## Debaryomyces hansenii proteome at 3.9 M sodium chloride compared with no added salt [1-194 of 584]

The halotolerant yeast Debaryomyces hansenii was grown in 3.9 M NaCl, near the upper limit of its tolerance, and compared with cultures without added salt. Both were harvested in exponential growth, which took about a week at this salt level versus one day without salt. Whole-cell proteins were quantified by label-free data-independent acquisition.

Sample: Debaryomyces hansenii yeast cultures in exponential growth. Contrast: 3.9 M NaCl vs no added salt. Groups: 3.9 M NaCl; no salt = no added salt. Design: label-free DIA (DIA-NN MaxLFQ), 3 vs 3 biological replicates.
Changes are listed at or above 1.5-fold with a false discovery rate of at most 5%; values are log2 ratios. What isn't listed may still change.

Of 2127 proteins tested, 269 were higher and 315 lower in “3.9 M NaCl” than in “no salt”.

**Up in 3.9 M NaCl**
DEHA2A01408g (Formate dehydrogenase) [Q6BHE0]: +7.1, 3/3 agree; FDC1 (Ferulic acid decarboxylase 1) [Q6BJQ8]: +4.3, 3/3 agree; DEHA2A12144g (D-arabinitol 2-dehydrogenase [ribulose-forming]) [Q6BY61]: +3.7, 3/3 agree; DEHA2A01518g (DEHA2A01518p) [Q6BZG5]: +3.6, 3/3 agree; DEHA2B12870g (Protein-lysine N-methyltransferase) [B5RSZ6]: +3.4, 3/3 agree; DEHA2C02552g (P-type Na(+) transporter) [Q6BVH9]: +3.4, 3/3 agree; DEHA2A06314g (DEHA2A06314p) [Q6BYX1]: +3.2, 3/3 agree; DEHA2C02288g (NAD(P)H-hydrate epimerase) [Q6BVI9]: +3.1, 3/3 agree.
DEHA2E00484g (DEHA2E00484p) [Q6BR22]: +3.0, 3/3 agree; DEHA2B00572g (DEHA2B00572p) [Q6BXS7]: +3.0, 3/3 agree; DEHA2F01716g (DEHA2F01716p) [Q6BMY2]: +2.9, 3/3 agree; DEHA2D12782g (DEHA2D12782p) [Q6BRZ1]: +2.8, 3/3 agree; DEHA2C06886g (Methylmalonate-semialdehyde dehydrogenase (CoA acylating)) [Q6BUY7]: +2.8, 3/3 agree; DEHA2G09108g (P-type Na(+) transporter) [Q6BIM8]: +2.7, 3/3 agree; DEHA2A03542g (Dihydroxyacetone kinase) [B5RSQ4]: +2.6, 3/3 agree; DEHA2D05346g (DEHA2D05346p) [Q6BSX1]: +2.5, 3/3 agree.
DEHA2C11858g (DEHA2C11858p) [Q6BUC8]: +2.5, 3/3 agree; DEHA2F01100g (Fructose-bisphosphatase) [Q6BN10]: +2.5, 3/3 agree; DEHA2F00792g (DEHA2F00792p) [Q6BN25]: +2.3, 3/3 agree; DEHA2B07612g (Allantoicase) [Q6BWX9]: +2.3, 3/3 agree; DEHA2E00528g (DEHA2E00528p) [Q6BR20]: +2.3, 3/3 agree; DEHA2E10054g (DEHA2E10054p) [Q6BPX7]: +2.2, 3/3 agree; DEHA2G00726g (Endo-1,3(4)-beta-glucanase) [Q6BJQ6]: +2.2, 3/3 agree; DEHA2G21362g (DEHA2G21362p) [Q6BH50]: +2.2, 3/3 agree.
DEHA2F13068g (D-xylose reductase [NAD(P)H]) [Q6BLI9]: +2.2, 3/3 agree; DEHA2C16324g (4-aminobutyrate aminotransferase) [Q6BTS2]: +2.2, 3/3 agree; DEHA2C01562g (DEHA2C01562p) [Q6BVL9]: +2.2, 3/3 agree; DEHA2B05522g (Mitochondrial thiamine pyrophosphate carrier 1) [Q6BX69]: +2.1, 3/3 agree; DEHA2B02420g (Citrulline--aspartate ligase) [Q6BXJ6]: +2.1, 3/3 agree; DEHA2C02464g (DEHA2C02464p) [Q6BVI2]: +2.1, 3/3 agree; DEHA2A07194g (Uricase) [Q6BYT1]: +2.0, 3/3 agree; DEHA2E01694g (Alanine--glyoxylate aminotransferase) [Q6BQW6]: +2.0, 3/3 agree.
DEHA2B06424g (DEHA2B06424p) [Q6BX30]: +2.0, 3/3 agree; DEHA2E13530g (Malate synthase) [B5RU08]: +2.0, 3/3 agree; DEHA2G16500g (DEHA2G16500p) [Q6BHR3]: +2.0, 3/3 agree; DEHA2B02618g (Trehalase) [Q6BXI7]: +2.0, 3/3 agree; POX1 (Acyl-coenzyme A oxidase) [Q6BRD5]: +1.9, 3/3 agree; DEHA2D09152g (DEHA2D09152p) [B5RTF8]: +1.9, 3/3 agree; DEHA2G06534g (Beta-glucosidase) [Q6BIZ0]: +1.9, 3/3 agree; DEHA2A13882g (Alpha-glucosidase) [Q6BXY6]: +1.9, 3/3 agree.
DEHA2G19646g (Mitochondrial thiamine pyrophosphate carrier 1) [Q6BHC4]: +1.9, 3/3 agree; DEHA2G17798g (Alpha-mannosidase) [Q6BHK8]: +1.9, 3/3 agree; DEHA2B07458g (Beta-glucosidase) [Q6BWY6]: +1.9, 3/3 agree; DEHA2C03652g (Selenoprotein O) [Q6BVC9]: +1.8, 3/3 agree; DEHA2E02024g (DEHA2E02024p) [Q6BQU9]: +1.8, 3/3 agree; DEHA2A08646g (Peroxisomal hydratase-dehydrogenase-epimerase) [Q6BYL5]: +1.8, 3/3 agree; ICL1 (Isocitrate lyase) [Q6BRY4]: +1.8, 3/3 agree; DEHA2A02750g (DEHA2A02750p) [Q6BZB0]: +1.8, 3/3 agree.
DEHA2G15642g (glutamate synthase (NADH)) [B5RUT7]: +1.8, 3/3 agree; DEHA2C02376g (Galactose-1-phosphate uridylyltransferase) [Q6BVI6]: +1.7, 3/3 agree; DEHA2C13354g (Protein-serine/threonine kinase) [Q6BU60]: +1.7, 3/3 agree; DEHA2E16346g (DEHA2E16346p) [Q6BP58]: +1.7, 3/3 agree; DEHA2F02970g (DEHA2F02970p) [Q6BMS6]: +1.7, 3/3 agree; DEHA2F03806g (Glycine cleavage system P protein) [Q6BMN9]: +1.7, 3/3 agree; DEHA2B06556g (Succinate-semialdehyde dehydrogenase) [Q6BX25]: +1.6, 3/3 agree; DEHA2A11572g (DEHA2A11572p) [Q6BY83]: +1.6, 3/3 agree.
DEHA2E01804g (DEHA2E01804p) [Q6BQW1]: +1.6, 3/3 agree; DEHA2D09834g (2-dehydropantolactone reductase) [Q6BSC7]: +1.6, 3/3 agree; DEHA2E22748g (Isocitrate dehydrogenase) [Q6BND1]: +1.6, 3/3 agree; DEHA2B11682g (DEHA2B11682p) [Q6BWF8]: +1.6, 3/3 agree; DEHA2D02970g (Mitochondrial thiamine pyrophosphate carrier 1) [Q6BT74]: +1.5, 3/3 agree; DEHA2G05522g (DEHA2G05522p) [Q6BJ35]: +1.5, 3/3 agree; DEHA2D05434g (DEHA2D05434p) [Q6BSW6]: +1.5, 3/3 agree; DEHA2D00990g (DEHA2D00990p) [Q6BTF7]: +1.5, 3/3 agree.
DEHA2B05060g (DEHA2B05060p) [Q6BX87]: +1.5, 3/3 agree; DEHA2D02464g (DEHA2D02464p) [Q6BT95]: +1.5, 3/3 agree; MDE1 (Methylthioribulose-1-phosphate dehydratase) [Q6BIX5]: +1.5, 3/3 agree; ATM1 (Iron-sulfur clusters transporter ATM1, mitochondrial) [Q6BXD7]: +1.5, 3/3 agree; DEHA2C10054g (NAD-specific glutamate dehydrogenase) [Q6BUJ8]: +1.4, 3/3 agree; DEHA2C12056g (DEHA2C12056p) [Q6BUB9]: +1.4, 3/3 agree; DEHA2G09372g (DEHA2G09372p) [Q6BIL7]: +1.4, 3/3 agree; DEHA2D03520g (Ornithine transcarbamylase) [Q6BT49]: +1.4, 3/3 agree.
DEHA2D17996g (Carnitine O-acetyltransferase, mitochondrial) [B5RTK8]: +1.4, 3/3 agree; DEHA2E08910g (DEHA2E08910p) [Q6BQ25]: +1.4, 3/3 agree; DEHA2E16104g (DEHA2E16104p) [Q6BP67]: +1.4, 3/3 agree; DEHA2F06710g (DEHA2F06710p) [Q6BMC0]: +1.3, 3/3 agree; DEHA2F10582g (Catalase) [Q6BLU7]: +1.3, 3/3 agree; PEX6 (Peroxisomal ATPase PEX6) [Q6BS73]: +1.3, 3/3 agree; DEHA2C02486g (Galactokinase) [Q6BVI1]: +1.3, 3/3 agree; DEHA2B02596g (Malate dehydrogenase) [Q6BXI8]: +1.3, 3/3 agree.
DEHA2B13640g (DEHA2B13640p) [Q6BW80]: +1.3, 3/3 agree; DEHA2C16896g (non-specific serine/threonine protein kinase) [Q6BTP6]: +1.3, 3/3 agree; DEHA2E17292g (DEHA2E17292p) [Q6BP16]: +1.3, 3/3 agree; DEHA2F02926g (DEHA2F02926p) [Q6BMS8]: +1.3, 3/3 agree; DEHA2F25960g (DEHA2F25960p) [Q6BK03]: +1.2, 3/3 agree; DEHA2A05874g (DEHA2A05874p) [Q6BYZ1]: +1.2, 3/3 agree; DEHA2C01078g (Acyl-coenzyme A oxidase) [Q6BVP3]: +1.2, 3/3 agree; ETR1 (Enoyl-[acyl-carrier-protein] reductase 1, mitochondrial) [Q6BLV6]: +1.2, 3/3 agree.
DEHA2E20834g (DEHA2E20834p) [Q6BNL2]: +1.2, 3/3 agree; DEHA2D16984g (DEHA2D16984p) [B5RTJ8]: +1.2, 3/3 agree; DEHA2B09240g (Mitochondrial thiamine pyrophosphate carrier 1) [Q6BWR7]: +1.2, 3/3 agree; DEHA2B06490g (DEHA2B06490p) [Q6BX28]: +1.2, 3/3 agree; DEHA2E05610g (DEHA2E05610p) [Q6BQF7]: +1.2, 3/3 agree.

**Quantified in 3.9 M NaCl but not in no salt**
DEHA2C11528g (1,3-beta-glucanosyltransferase) [Q6BUE2]: 3/3 replicates; EFM5 (Protein-lysine N-methyltransferase EFM5) [Q6BUE5]: 3/3 replicates; DEHA2D00528g (DEHA2D00528p) [Q6BTH7]: 3/3 replicates.

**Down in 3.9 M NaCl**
DEHA2B15840g (DEHA2B15840p) [Q6BVX9]: -3.9, 3/3 agree; DEHA2E14542g (DEHA2E14542p) [Q6BPD2]: -3.8, 3/3 agree; HEM1 (5-aminolevulinate synthase, mitochondrial) [Q6BX71]: -3.3, 3/3 agree; DEHA2G14300g (Squalene epoxidase) [Q6BI11]: -3.1, 3/3 agree; DEHA2G05346g (DEHA2G05346p) [Q6BJ43]: -2.6, 2/2 agree; DEHA2G24816g (Nitric oxide dioxygenase) [Q6BGN8]: -2.5, 3/3 agree; DEHA2D04290g (DEHA2D04290p) [Q6BT17]: -2.4, 2/2 agree; DEHA2D18920g (DEHA2D18920p) [Q6BR62]: -2.3, 3/3 agree; DEHA2G25014g (Nitric oxide dioxygenase) [Q6BGN8]: -2.1, 3/3 agree; DEHA2D06622g (DEHA2D06622p) [Q6BSS4]: -2.1, 3/3 agree.
DEHA2G02640g (DEHA2G02640p) [Q6BJG3]: -2.0, 3/3 agree; TRM13 (tRNA:m(4)X modification enzyme TRM13) [Q6BP10]: -1.9, 3/3 agree; DEHA2E04642g (DEHA2E04642p) [Q6BQJ9]: -1.9, 3/3 agree; DEHA2F03872g (Acyl-CoA desaturase) [Q6BMN6]: -1.8, 3/3 agree; DEHA2E21802g (DEHA2E21802p) [Q6BNH1]: -1.7, 3/3 agree; DEHA2D08866g (DNA-directed RNA polymerase) [B5RTF6]: -1.7, 3/3 agree; DEHA2C06072g (DEHA2C06072p) [Q6BV17]: -1.7, 3/3 agree; DEHA2B09702g (Aminopeptidase) [B5RSZ2]: -1.7, 3/3 agree; DEHA2F25498g (DEHA2F25498p) [B5RUN7]: -1.7, 2/2 agree; DEHA2E01474g (Nucleolar GTP-binding protein 2) [Q6BQX9]: -1.6, 3/3 agree.
DEHA2G15400g (Leukotriene A(4) hydrolase) [Q6BHV9]: -1.5, 3/3 agree; DEHA2G23716g (Protein SDA1) [B5RV00]: -1.5, 3/3 agree; DEHA2C14300g (DEHA2C14300p) [B5RTB7]: -1.5, 3/3 agree; DEHA2A04532g (DEHA2A04532p) [Q6BZ50]: -1.5, 3/3 agree; ERG6 (Sterol 24-C-methyltransferase) [Q6BRB7]: -1.5, 3/3 agree; EFG1 (rRNA-processing protein EFG1) [Q6BH91]: -1.5, 3/3 agree; DEHA2F01188g (DEHA2F01188p) [Q6BN06]: -1.5, 3/3 agree; DEHA2C02354g (Methyltransferase-like protein) [Q6BVI7]: -1.5, 3/3 agree; DEHA2B14102g (DEHA2B14102p) [Q6BW61]: -1.5, 3/3 agree; DEHA2B16434g (DEHA2B16434p) [Q6BVV3]: -1.4, 3/3 agree.
DEHA2D16786g (Found in mitochondrial proteome protein 38) [Q6BRF4]: -1.4, 3/3 agree; DEHA2C14586g (Cystathionine beta-synthase) [Q6BU02]: -1.4, 3/3 agree; DEHA2F26444g (Gamma-ECS) [Q6BJY3]: -1.4, 3/3 agree; DEHA2C04070g (Found in mitochondrial proteome protein 38) [Q6BVA8]: -1.4, 3/3 agree; DEHA2B03366g (DEHA2B03366p) [Q6BXF8]: -1.4, 3/3 agree; DBP3 (ATP-dependent RNA helicase DBP3) [Q6BZ77]: -1.4, 3/3 agree; DPH5 (Diphthine methyl ester synthase) [Q6BN80]: -1.4, 3/3 agree; ESF2 (Pre-rRNA-processing protein ESF2) [Q6BSS5]: -1.3, 3/3 agree; DEHA2E21120g (DEHA2E21120p) [Q6BNJ8]: -1.3, 3/3 agree; RLP7 (Ribosome biogenesis protein RLP7) [Q6BIF5]: -1.3, 3/3 agree.
DEHA2B06732g (Endo-1,3(4)-beta-glucanase) [Q6BX18]: -1.3, 3/3 agree; DEHA2G18348g (DEHA2G18348p) [Q6BHI3]: -1.3, 3/3 agree; DEHA2G19844g (DEHA2G19844p) [Q6BHB5]: -1.2, 3/3 agree; DEHA2E04026g (DEHA2E04026p) [Q6BQM2]: -1.2, 3/3 agree; DEHA2F02860g (DEHA2F02860p) [Q6BMT1]: -1.2, 3/3 agree; DEHA2A05720g (DEHA2A05720p) [Q6BYZ8]: -1.2, 3/3 agree; DEHA2D15994g (DEHA2D15994p) [Q6BRJ0]: -1.2, 3/3 agree; DEHA2C13596g (DEHA2C13596p) [Q6BU50]: -1.2, 3/3 agree; DEHA2F09834g (Ribosome biogenesis regulatory protein) [Q6BLY1]: -1.2, 3/3 agree; DEHA2C05236g (Aspartate transaminase) [Q6BV55]: -1.2, 3/3 agree.
DEHA2F22374g (Alpha-1,4 glucan phosphorylase) [Q6BKF6]: -1.2, 3/3 agree; ARX1 (Probable metalloprotease ARX1) [Q6BI90]: -1.2, 3/3 agree; DEHA2G14586g (aspartyl aminopeptidase) [B5RUS9]: -1.2, 3/3 agree; DEHA2B08140g (Fatty acid synthase subunit beta) [Q6BWV8]: -1.2, 3/3 agree; TRM7 (Putative tRNA (cytidine(32)/guanosine(34)-2'-O)-methyltransferase) [Q6BMB4]: -1.2, 3/3 agree; SPB1 (AdoMet-dependent rRNA methyltransferase SPB1) [Q6BNQ8]: -1.2, 3/3 agree; DEHA2G22286g (Histidine kinase) [Q6BH10]: -1.2, 3/3 agree; DEHA2D15950g (Nucleolar GTP-binding protein 1) [Q6BRJ3]: -1.1, 3/3 agree; DEHA2E19272g (Lanosterol 14-alpha demethylase) [Q6BNS7]: -1.1, 3/3 agree; TRM82 (tRNA (guanine-N(7)-)-methyltransferase non-catalytic subunit TRM82) [Q6BP03]: -1.1, 3/3 agree.
DEHA2E20416g (DEHA2E20416p) [B5RU47]: -1.1, 3/3 agree; DEHA2D13112g (DEHA2D13112p) [Q6BRX6]: -1.1, 3/3 agree; DRS1 (ATP-dependent RNA helicase DRS1) [Q6BTL5]: -1.1, 3/3 agree; NOP12 (Nucleolar protein 12) [Q6BTS9]: -1.1, 3/3 agree; DEHA2D05676g (DEHA2D05676p) [Q6BSV7]: -1.1, 3/3 agree; DEHA2F23958g (DEHA2F23958p) [Q6BK88]: -1.1, 3/3 agree; ERB1 (Ribosome biogenesis protein ERB1) [Q6BRG6]: -1.1, 3/3 agree; DEHA2F01848g (Protein MAK16) [Q6BMX6]: -1.1, 3/3 agree; DEHA2C08954g (Ribosome assembly protein 4) [Q6BUQ3]: -1.1, 3/3 agree; DEHA2F20262g (DEHA2F20262p) [B5RUJ9]: -1.1, 3/3 agree.
DEHA2C16786g (U three protein 23) [Q6BTQ1]: -1.1, 3/3 agree; NSA2 (Ribosome biogenesis protein NSA2) [Q6BU14]: -1.1, 3/3 agree; DEHA2E17952g (Proline dehydrogenase) [Q6BNY7]: -1.1, 3/3 agree; DEHA2B00924g (DEHA2B00924p) [Q6BXR1]: -1.1, 3/3 agree; DBP4 (ATP-dependent RNA helicase DBP4) [Q6BXG0]: -1.0, 3/3 agree; DEHA2D14256g (DEHA2D14256p) [Q6BKD9]: -1.0, 3/3 agree; DEHA2A02882g (DEHA2A02882p) [B5RSP7]: -1.0, 3/3 agree; HAS1 (ATP-dependent RNA helicase HAS1) [Q6BH93]: -1.0, 3/3 agree; DEHA2B10032g (Fatty acid synthase subunit alpha) [Q6BWN1]: -1.0, 3/3 agree; DEHA2E16126g (DEHA2E16126p) [Q6BP66]: -1.0, 3/3 agree.
DEHA2F10670g (ATP-dependent RNA helicase) [B5RUE0]: -1.0, 3/3 agree; DEHA2F16390g (DEHA2F16390p) [Q6BL50]: -1.0, 3/3 agree; DEHA2C06996g (DEHA2C06996p) [Q6BUY3]: -1.0, 3/3 agree; DEHA2C09196g (DEHA2C09196p) [Q6BUP2]: -1.0, 3/3 agree; DEHA2G04268g (DEHA2G04268p) [Q6BJ89]: -1.0, 3/3 agree; DEHA2F22176g (DEHA2F22176p) [Q6BKG4]: -1.0, 3/3 agree; DEHA2G07656g (DEHA2G07656p) [Q6BIU1]: -1.0, 3/3 agree; DEHA2C06182g (Ribosome production factor 2 homolog) [Q6BV12]: -1.0, 3/3 agree; DEHA2E09746g (uracil phosphoribosyltransferase) [B5RTY6]: -1.0, 3/3 agree; DEHA2G15686g (DEHA2G15686p) [Q6BHU7]: -1.0, 3/3 agree.
DEHA2D14608g (DEHA2D14608p) [Q6BRQ5]: -1.0, 3/3 agree; DEHA2B07194g (Dipeptidyl peptidase 3) [Q6BWZ8]: -1.0, 3/3 agree.

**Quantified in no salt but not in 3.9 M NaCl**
DEHA2D10120g (DEHA2D10120p) [Q6BSB5]: 3/3 replicates; DEHA2G18590g (E3 ubiquitin-protein ligase) [Q6BHH3]: 3/3 replicates; DEHA2E18788g (DEHA2E18788p) [Q6BNV3]: 3/3 replicates; DEHA2B05390g (Biotin synthase) [Q6BX74]: 3/3 replicates; DEHA2B04202g (DEHA2B04202p) [Q6BXC5]: 3/3 replicates; DEHA2C03476g (DEHA2C03476p) [Q6BVD5]: 3/3 replicates.

Formate dehydrogenase shows the largest rise, followed by ferulic acid decarboxylase and D-arabinitol 2-dehydrogenase; dihydroxyacetone kinase and fructose-bisphosphatase also increase. Sterol and lipid synthesis enzymes fall (squalene epoxidase, sterol 24-C-methyltransferase, acyl-CoA desaturase), as do nucleolar ribosome-biogenesis factors such as SDA1, DRS1 and nucleolar GTP-binding protein 2. Ribosomal proteins are broadly lower, consistent with much slower growth at this salt level.